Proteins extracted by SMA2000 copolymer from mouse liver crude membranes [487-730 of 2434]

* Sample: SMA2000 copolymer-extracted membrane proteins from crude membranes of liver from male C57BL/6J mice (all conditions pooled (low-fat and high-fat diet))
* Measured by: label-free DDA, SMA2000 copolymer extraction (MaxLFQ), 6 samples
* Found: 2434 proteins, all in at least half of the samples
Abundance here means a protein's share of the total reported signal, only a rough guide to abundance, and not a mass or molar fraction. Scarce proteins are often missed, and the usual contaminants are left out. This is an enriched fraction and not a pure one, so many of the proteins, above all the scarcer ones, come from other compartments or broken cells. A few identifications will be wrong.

gene name	protein	amount (%)	usual location
Atp2a1	Sarcoplasmic/endoplasmic reticulum calcium ATPase 1	0.038	endoplasmic reticulum and sarcoplasmic reticulum membrane
Cyp2j5	Cytochrome P450 2J5	0.038	endoplasmic reticulum and microsome membrane
Emc9	ER membrane protein complex subunit 9	0.038	endoplasmic reticulum
Cct4	T-complex protein 1 subunit delta	0.038	cytoplasm and melanosome
Akr1a1	Aldo-keto reductase family 1 member A1	0.038	cytoplasm and cytosol
Ndufa11	NADH dehydrogenase [ubiquinone] 1 alpha subcomplex subunit 11	0.038	mitochondrion
Rab7a	Ras-related protein Rab-7a	0.038	cytoplasmic vesicle and phagosome membrane
Psmd1	26S proteasome non-ATPase regulatory subunit 1	0.038	
Qdpr	Dihydropteridine reductase	0.037	
G6pc1	Glucose-6-phosphatase catalytic subunit 1	0.037	endoplasmic reticulum
Hsd17b2	Estradiol 17-beta-dehydrogenase 2	0.037	endoplasmic reticulum
Ddt	D-dopachrome decarboxylase	0.037	cytoplasm
Adh5	Alcohol dehydrogenase class-3	0.037	cytoplasm
Cct5	T-complex protein 1 subunit epsilon	0.037	cytoplasm and cytoskeleton
H2ac21	Histone H2A type 2-B	0.037	nucleus and chromosome
Sdhc	Succinate dehydrogenase cytochrome b560 subunit, mitochondrial	0.037	mitochondrion
Lactb	Serine beta-lactamase-like protein LACTB, mitochondrial	0.036	mitochondrion
Cct7	T-complex protein 1 subunit eta	0.036	cytoplasm
Sdhd	Succinate dehydrogenase [ubiquinone] cytochrome b small subunit, mitochondrial	0.036	mitochondrion
Snrpd3	Small nuclear ribonucleoprotein Sm D3	0.036	cytoplasm and cytosol
Mogs	Mannosyl-oligosaccharide glucosidase	0.036	endoplasmic reticulum
Psma4	Proteasome subunit alpha type-4	0.036	cytoplasm and nucleus
Tmed2	Transmembrane emp24 domain-containing protein 2	0.036	cytoplasmic vesicle membrane and cytoplasmic vesicle
Prdx5	Peroxiredoxin-5, mitochondrial	0.036	mitochondrion and cytoplasm
C3	Complement C3	0.036	secreted and cell surface
Txn	Thioredoxin	0.035	nucleus and cytoplasm
Gstz1	Maleylacetoacetate isomerase	0.035	cytoplasm
Fdx1	Adrenodoxin, mitochondrial	0.035	mitochondrion
Abcb11	Bile salt export pump	0.035	apical cell membrane and recycling endosome membrane
Cltc	Clathrin heavy chain 1	0.035	cytoplasmic vesicle membrane and membrane
Acaa1a	3-ketoacyl-CoA thiolase A, peroxisomal	0.035	peroxisome
Akr7a2	Aflatoxin B1 aldehyde reductase member 2	0.035	mitochondrion and Golgi
Abat	4-aminobutyrate aminotransferase, mitochondrial	0.035	mitochondrion
Psma3	Proteasome subunit alpha type-3	0.035	cytoplasm and nucleus
Fkbp3	Peptidyl-prolyl cis-trans isomerase FKBP3	0.035	nucleus
Cyp2c70	Cytochrome P450 2C70	0.034	endoplasmic reticulum and microsome membrane
Rplp2	Large ribosomal subunit protein P2	0.034	
Chchd3	MICOS complex subunit Mic19	0.034	mitochondrion and cytoplasm
Mccc2	Methylcrotonoyl-CoA carboxylase beta chain, mitochondrial	0.034	mitochondrion
Cth	Cystathionine gamma-lyase	0.034	cytoplasm
Rdh16	Retinol dehydrogenase 16	0.034	endoplasmic reticulum and microsome membrane
Oat	Ornithine aminotransferase, mitochondrial	0.034	mitochondrion
Me1	NADP-dependent malic enzyme	0.034	cytoplasm
Hsd17b8	(3R)-3-hydroxyacyl-CoA dehydrogenase	0.034	mitochondrion
Hsd17b11	Estradiol 17-beta-dehydrogenase 11	0.034	endoplasmic reticulum and lipid droplet
Eef1d	Elongation factor 1-delta	0.033	nucleus
Slco1a1	Solute carrier organic anion transporter family member 1A1	0.033	basolateral cell membrane
Actn4	Alpha-actinin-4	0.033	nucleus and cytoplasm
Pcyox1	Prenylcysteine oxidase 1	0.033	lysosome
Cyp2d11	Cytochrome P450 2D11	0.033	endoplasmic reticulum and microsome membrane
Psmc2	26S proteasome regulatory subunit 7	0.033	cytoplasm
Lman2	Vesicular integral-membrane protein VIP36	0.033	Golgi
Pccb	Propionyl-CoA carboxylase beta chain, mitochondrial	0.033	mitochondrion
Urah	5-hydroxyisourate hydrolase	0.033	peroxisome
Pm20d1	N-fatty-acyl-amino acid synthase/hydrolase PM20D1	0.033	secreted
Lamp2	Lysosome-associated membrane glycoprotein 2	0.033	lysosome and endosome membrane
Hsd3b4	NADPH-dependent 3-keto-steroid reductase Hsd3b4	0.033	endoplasmic reticulum and mitochondrion
Psmd11	26S proteasome non-ATPase regulatory subunit 11	0.033	
Psmd2	26S proteasome non-ATPase regulatory subunit 2	0.032	
Timm13	Mitochondrial import inner membrane translocase subunit Tim13	0.032	mitochondrion
Dmgdh	Dimethylglycine dehydrogenase, mitochondrial	0.032	mitochondrion
Kdelr2	ER lumen protein-retaining receptor 2	0.032	endoplasmic reticulum and Golgi
Tmem30a	Cell cycle control protein 50A	0.032	membrane and cell membrane
Psmd7	26S proteasome non-ATPase regulatory subunit 7	0.032	
Hacl1	2-hydroxyacyl-CoA lyase 1	0.032	peroxisome
Psmc1	26S proteasome regulatory subunit 4	0.032	cytoplasm and nucleus
Cyp2a5	Cytochrome P450 2A5	0.032	endoplasmic reticulum and microsome membrane
Apool	MICOS complex subunit Mic27	0.032	mitochondrion
Aqp1	Aquaporin-1	0.031	cell membrane
Hnrnpl	Heterogeneous nuclear ribonucleoprotein L	0.031	nucleus and nucleoplasm
Got1	Aspartate aminotransferase, cytoplasmic	0.031	cytoplasm
Ndufb7	NADH dehydrogenase [ubiquinone] 1 beta subcomplex subunit 7	0.031	mitochondrion
Ak2	Adenylate kinase 2, mitochondrial	0.031	mitochondrion
Gstt1	Glutathione S-transferase theta-1	0.031	cytoplasm and nucleus
Snrpe	Small nuclear ribonucleoprotein E	0.031	cytoplasm and cytosol
Tubb2a	Tubulin beta-2A chain	0.031	cytoplasm and cytoskeleton
Fh	Fumarate hydratase, mitochondrial	0.03	mitochondrion and cytoplasm
Rpl36a	Large ribosomal subunit protein eL42	0.03	cytoplasm
Myh9	Myosin-9	0.03	cytoplasm and cytoskeleton
Eci2	Enoyl-CoA delta isomerase 2	0.03	mitochondrion and peroxisome
Hnrnpc	Heterogeneous nuclear ribonucleoproteins C1/C2	0.03	nucleus
Acad9	Complex I assembly factor ACAD9, mitochondrial	0.03	mitochondrion
Rtn4ip1	NAD(P)H oxidoreductase RTN4IP1, mitochondrial	0.03	mitochondrion
Cyp4f14	Leukotriene-B4 omega-hydroxylase 3	0.03	endoplasmic reticulum and microsome membrane
Sds	L-serine dehydratase/L-threonine deaminase	0.03	cytoplasm
Psmd4	26S proteasome non-ATPase regulatory subunit 4	0.03	
Acox2	Peroxisomal acyl-coenzyme A oxidase 2	0.029	peroxisome
Uroc1	Urocanate hydratase	0.029	
Capza2	F-actin-capping protein subunit alpha-2	0.029	
Sec22b	Vesicle-trafficking protein SEC22b	0.029	endoplasmic reticulum and Golgi
Hebp1	Heme-binding protein 1	0.029	cytoplasm
Naca	Nascent polypeptide-associated complex subunit alpha, muscle-specific form	0.029	cytoplasm and nucleus
Prdx2	Peroxiredoxin-2	0.029	cytoplasm
Tcp1	T-complex protein 1 subunit alpha	0.029	cytoplasm and cytosol
Psmd14	26S proteasome non-ATPase regulatory subunit 14	0.029	
Ganab	Neutral alpha-glucosidase AB	0.029	endoplasmic reticulum and Golgi
Cdc42	Cell division control protein 42 homolog	0.028	cell membrane and midbody
Txndc5	Thioredoxin domain-containing protein 5	0.028	endoplasmic reticulum
Psmd12	26S proteasome non-ATPase regulatory subunit 12	0.028	
Rap1b	Ras-related protein Rap-1b	0.028	cell membrane and cytoplasm
Eif4a2	Eukaryotic initiation factor 4A-II	0.028	
Psmc5	26S proteasome regulatory subunit 8	0.028	cytoplasm and nucleus
Agxt	Alanine--glyoxylate aminotransferase	0.028	peroxisome and mitochondrion
Xpnpep3	Xaa-Pro aminopeptidase 3	0.028	mitochondrion and cytoplasm
Psmc6	26S proteasome regulatory subunit 10B	0.028	cytoplasm and nucleus
Ces3b	Carboxylesterase 3B	0.028	endoplasmic reticulum
Itgb1	Integrin beta-1	0.028	cell membrane and cell projection
Tomm70	Mitochondrial import receptor subunit TOM70	0.028	mitochondrion
Gnai2	Guanine nucleotide-binding protein G(i) subunit alpha-2	0.028	cytoplasm and cytoskeleton
Fech	Ferrochelatase, mitochondrial	0.028	mitochondrion
Gpd1	Glycerol-3-phosphate dehydrogenase [NAD(+)], cytoplasmic	0.028	cytoplasm
Khk	Ketohexokinase	0.028	
Hal	Histidine ammonia-lyase	0.028	
Faah	Fatty-acid amide hydrolase 1	0.028	endoplasmic reticulum and Golgi
Spcs2	Signal peptidase complex subunit 2	0.028	endoplasmic reticulum
Cers2	Ceramide synthase 2	0.027	endoplasmic reticulum
Slc4a1	Band 3 anion transport protein	0.027	cell membrane and basolateral cell membrane
Pcbp1	Poly(rC)-binding protein 1	0.027	nucleus and cytoplasm
Serpina1d	Alpha-1-antitrypsin 1-4	0.027	secreted
Aldh9a1	4-trimethylaminobutyraldehyde dehydrogenase	0.027	cytoplasm and cytosol
Dars1	Aspartate--tRNA ligase, cytoplasmic	0.027	cytoplasm
Gpam	Glycerol-3-phosphate acyltransferase 1, mitochondrial	0.027	mitochondrion
Rer1	Protein RER1	0.027	Golgi
Rdh11	Retinol dehydrogenase 11	0.027	endoplasmic reticulum
Pfn1	Profilin-1	0.027	cytoplasm and cytoskeleton
Tmem33	Transmembrane protein 33	0.027	endoplasmic reticulum and melanosome
Pnp	Purine nucleoside phosphorylase	0.027	cytoplasm
Gnb2	Guanine nucleotide-binding protein G(I)/G(S)/G(T) subunit beta-2	0.026	cytoplasm and perinuclear region
Plin2	Perilipin-2	0.026	membrane and lipid droplet
Tmed5	Transmembrane emp24 domain-containing protein 5	0.026	endoplasmic reticulum and Golgi
Mal2	Protein MAL2	0.026	cell membrane and apical cell membrane
Ndufb1	NADH dehydrogenase [ubiquinone] 1 beta subcomplex subunit 1	0.026	mitochondrion
Sec14l2	SEC14-like protein 2	0.026	cytoplasm and nucleus
H2aj	Histone H2A.J	0.026	nucleus and chromosome
Rhoa	Transforming protein RhoA	0.026	cell membrane and cytoplasm
Ces1	Liver carboxylesterase 1	0.026	endoplasmic reticulum and cytoplasm
Eef1b	Elongation factor 1-beta	0.026	
Cbr1	Carbonyl reductase [NADPH] 1	0.026	cytoplasm
Paqr9	Membrane progesterone receptor epsilon	0.025	cell membrane
Szt2	KICSTOR complex protein SZT2	0.025	lysosome and peroxisome
Glyat	Glycine N-acyltransferase	0.025	mitochondrion
Aco2	Aconitate hydratase, mitochondrial	0.025	mitochondrion
Rmdn3	Regulator of microtubule dynamics protein 3	0.025	mitochondrion and cytoplasm
Apoo	MICOS complex subunit Mic26	0.025	mitochondrion and endoplasmic reticulum
Rmdn1	Regulator of microtubule dynamics protein 1	0.025	cytoplasm and cytoskeleton
Rab10	Ras-related protein Rab-10	0.025	cytoplasmic vesicle membrane and Golgi
Myh1	Myosin-1	0.025	cytoplasm and myofibril
Cd82	CD82 antigen	0.025	cell membrane and cytoplasmic vesicle
Hsd17b6	17-beta-hydroxysteroid dehydrogenase type 6	0.025	microsome membrane and early endosome membrane
Rab5c	Ras-related protein Rab-5C	0.025	cell membrane and early endosome membrane
H2-K1	H-2 class I histocompatibility antigen, K-B alpha chain	0.025	membrane
Acsm1	Acyl-coenzyme A synthetase ACSM1, mitochondrial	0.025	mitochondrion
Psmc4	26S proteasome regulatory subunit 6B	0.025	cytoplasm and nucleus
Pipox	Peroxisomal sarcosine oxidase	0.025	peroxisome
Hsd3b7	3 beta-hydroxysteroid dehydrogenase type 7	0.025	endoplasmic reticulum
Egfr	Epidermal growth factor receptor	0.025	cell membrane and endoplasmic reticulum
Pabpc1	Polyadenylate-binding protein 1	0.024	cytoplasm and stress granule
Atad3a	ATPase family AAA domain-containing protein 3A	0.024	mitochondrion
Psmd13	26S proteasome non-ATPase regulatory subunit 13	0.024	
Alad	Delta-aminolevulinic acid dehydratase	0.024	cytoplasm and cytosol
Mtnd5	NADH-ubiquinone oxidoreductase chain 5	0.024	mitochondrion
Atl3	Atlastin-3	0.024	endoplasmic reticulum
Mup18	Major urinary protein 18	0.024	secreted
Anxa2	Annexin A2	0.024	secreted and extracellular space
Elovl2	Very long chain fatty acid elongase 2	0.024	endoplasmic reticulum
Rab11b	Ras-related protein Rab-11B	0.024	recycling endosome membrane and cytoplasmic vesicle
Tufm	Elongation factor Tu, mitochondrial	0.024	mitochondrion
Derl1	Derlin-1	0.024	endoplasmic reticulum
Ptrh2	Peptidyl-tRNA hydrolase 2, mitochondrial	0.024	mitochondrion
Fam162a	Protein FAM162A	0.024	mitochondrion
Nsdhl	Sterol-4-alpha-carboxylate 3-dehydrogenase, decarboxylating	0.024	endoplasmic reticulum and lipid droplet
Cpne3	Copine-3	0.024	nucleus and cytoplasm
Tmbim6	Bax inhibitor 1	0.024	endoplasmic reticulum
Ces2e	Pyrethroid hydrolase Ces2e	0.024	microsome
Ddx5	Probable ATP-dependent RNA helicase DDX5	0.024	nucleus and nucleolus
Psmb7	Proteasome subunit beta type-7	0.023	cytoplasm and nucleus
Mccc1	Methylcrotonoyl-CoA carboxylase subunit alpha, mitochondrial	0.023	mitochondrion
Ndufv3	NADH dehydrogenase [ubiquinone] flavoprotein 3, mitochondrial	0.023	mitochondrion
Cnpy2	Protein canopy homolog 2	0.023	endoplasmic reticulum
Hm13	Signal peptide peptidase	0.023	endoplasmic reticulum and membrane
Mocs3	Adenylyltransferase and sulfurtransferase MOCS3	0.023	cytoplasm and cytosol
Lamp1	Lysosome-associated membrane glycoprotein 1	0.023	lysosome and endosome membrane
Hnrnpab	Heterogeneous nuclear ribonucleoprotein A/B	0.023	nucleus and cytoplasm
Psmb6	Proteasome subunit beta type-6	0.023	cytoplasm and nucleus
Nmt1	Glycylpeptide N-tetradecanoyltransferase 1	0.023	cytoplasm and cytosol
Prodh2	Hydroxyproline dehydrogenase	0.023	
Prxl2a	Peroxiredoxin-like 2A	0.023	cytoplasm and secreted
Cd36	Platelet glycoprotein 4	0.023	cell membrane and apical cell membrane
Sacm1l	Phosphatidylinositol-3-phosphatase SAC1	0.023	endoplasmic reticulum and Golgi
Hagh	Hydroxyacylglutathione hydrolase, mitochondrial	0.023	mitochondrion and cytoplasm
Rpl37a	Large ribosomal subunit protein eL43	0.023	cytoplasm
Sigmar1	Sigma non-opioid intracellular receptor 1	0.023	nucleus and cytoplasmic vesicle
Eif2s1	Eukaryotic translation initiation factor 2 subunit 1	0.023	cytoplasm and stress granule
Copa	Coatomer subunit alpha	0.022	cytoplasm and Golgi
Agxt2	Alanine--glyoxylate aminotransferase 2, mitochondrial	0.022	mitochondrion
Ndufa3	NADH dehydrogenase [ubiquinone] 1 alpha subcomplex subunit 3	0.022	mitochondrion
Slc25a42	Mitochondrial coenzyme A transporter SLC25A42	0.022	mitochondrion
Gjb1	Gap junction beta-1 protein	0.022	cell membrane and cell junction
Tmem97	Sigma intracellular receptor 2	0.022	rough endoplasmic reticulum membrane and nucleus
Atp11c	Phospholipid-transporting ATPase 11C	0.022	cell membrane and endoplasmic reticulum
Pdcd6	Programmed cell death protein 6	0.022	endoplasmic reticulum and cytoplasmic vesicle
Cbs	Cystathionine beta-synthase	0.022	cytoplasm and nucleus
Coq9	Ubiquinone biosynthesis protein COQ9, mitochondrial	0.022	mitochondrion
Apoh	Beta-2-glycoprotein 1	0.022	secreted
Slc35a3	UDP-N-acetylglucosamine transporter	0.022	Golgi
H2-D1	H-2 class I histocompatibility antigen, D-B alpha chain	0.022	membrane
Mtx2	Metaxin-2	0.022	mitochondrion
Pbld1	Phenazine biosynthesis-like domain-containing protein 1	0.022	
Elovl5	Very long chain fatty acid elongase 5	0.022	endoplasmic reticulum and cell projection
Grhpr	Glyoxylate reductase/hydroxypyruvate reductase	0.022	
Rmdn2	Regulator of microtubule dynamics protein 2	0.022	membrane and cytoplasm
Aldh1b1	Aldehyde dehydrogenase X, mitochondrial	0.022	mitochondrion
Abcc6	ATP-binding cassette sub-family C member 6	0.021	basolateral cell membrane and basal cell membrane
Hnrnpu	Heterogeneous nuclear ribonucleoprotein U	0.021	nucleus and chromosome
Esd	S-formylglutathione hydrolase	0.021	cytoplasm and cytoplasmic vesicle
Psmd3	26S proteasome non-ATPase regulatory subunit 3	0.021	
Hnrnpd	Heterogeneous nuclear ribonucleoprotein D0	0.021	nucleus and cytoplasm
Isoc2a	Isochorismatase domain-containing protein 2A	0.021	cytoplasm and nucleus
Amy2a5	Pancreatic alpha-amylase 2a5	0.021	secreted and extracellular space
Prpsap1	Phosphoribosyl pyrophosphate synthase-associated protein 1	0.021	
Opa1	Dynamin-like GTPase OPA1, mitochondrial	0.021	mitochondrion
Sephs2	Selenide, water dikinase 2	0.021	
Lrp1	Prolow-density lipoprotein receptor-related protein 1	0.021	cell membrane and membrane
Psmb5	Proteasome subunit beta type-5	0.021	cytoplasm and nucleus
C1qbp	Complement component 1 Q subcomponent-binding protein, mitochondrial	0.021	mitochondrion and nucleus
Hyou1	Hypoxia up-regulated protein 1	0.021	endoplasmic reticulum
Pgam1	Phosphoglycerate mutase 1	0.021	
Manf	Mesencephalic astrocyte-derived neurotrophic factor	0.021	secreted and endoplasmic reticulum
Dnajc3	DnaJ homolog subfamily C member 3	0.021	endoplasmic reticulum
Kgd4	Alpha-ketoglutarate dehydrogenase component 4	0.021	mitochondrion
Ugdh	UDP-glucose 6-dehydrogenase	0.021	
Synj2bp	Synaptojanin-2-binding protein	0.02	mitochondrion and cytoplasm
Cyp4v2	Cytochrome P450 4V2	0.02	endoplasmic reticulum
Gatd3	Glutamine amidotransferase-like class 1 domain-containing protein 3, mitochondrial	0.02	mitochondrion
Banf1	Barrier-to-autointegration factor	0.02	nucleus and chromosome
Dnaja1	DnaJ homolog subfamily A member 1	0.02	membrane and cytoplasm
Qprt	Nicotinate-nucleotide pyrophosphorylase [carboxylating]	0.02	
Prdx3	Thioredoxin-dependent peroxide reductase, mitochondrial	0.02	mitochondrion and cytoplasm
Pctp	Phosphatidylcholine transfer protein	0.02	cytoplasm
Pxmp2	Peroxisomal membrane protein 2	0.02	peroxisome
Keg1	Glycine N-acyltransferase-like protein Keg1	0.02	cytoplasm and cytoskeleton
Tmed9	Transmembrane emp24 domain-containing protein 9	0.02	endoplasmic reticulum and Golgi
Acbd5	Acyl-CoA-binding domain-containing protein 5	0.02	peroxisome
Lrpprc	Leucine-rich PPR motif-containing protein, mitochondrial	0.02	mitochondrion and nucleus